## Kinesin-like protein KIF12 (KIF12), Homo sapiens [Q96FN5]

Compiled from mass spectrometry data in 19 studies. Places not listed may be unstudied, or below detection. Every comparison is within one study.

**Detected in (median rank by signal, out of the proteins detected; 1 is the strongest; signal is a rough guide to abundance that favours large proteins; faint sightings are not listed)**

urine  rank 760 of 2000 (5 studies, 620 to 1300)
kidney tubules  rank 2900 of 5000 (1 study)
SK-OV-3 cells  rank 3200 of 4800 (1 study)
proximal tubular epithelial cells  rank 3700 of 6400 (1 study)
kidney tubulointerstitium  rank 4000 of 6800 (1 study)
kidney  rank 4100 of 6400 (1 study)

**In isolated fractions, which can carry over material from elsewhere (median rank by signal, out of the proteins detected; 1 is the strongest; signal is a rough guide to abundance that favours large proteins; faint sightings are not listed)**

urine, extracellular vesicles  rank 140 of 1300 (6 studies, 60 to 380)
amniotic fluid, extracellular vesicles  rank 880 of 4100 (2 studies, 820 to 940)

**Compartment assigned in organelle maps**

nucleus (UniProt gives cytoplasm and cytoskeleton)  NCI-H1975 cells

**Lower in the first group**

human MCF7 breast cancer cells | long-term estrogen-deprived (LTED) vs parental, both serum-starved and unstimulated | quantified only in parental 0 min (n=3)
urine of people in living kidney transplantation | recipients 4 weeks after transplantation vs donors before transplantation | 2.2-fold (n=23)

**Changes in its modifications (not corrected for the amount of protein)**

S174 phosphorylation (Q96FN5): human MCF7 breast cancer cells | long-term estrogen-deprived (LTED) vs parental, both serum-starved and unstimulated | 13-fold lower (n=3)
S174 phosphorylation (Q96FN5): human MCF7 breast cancer cells | tamoxifen-resistant (TAMR) vs parental, both serum-starved and unstimulated | 12-fold lower (n=3)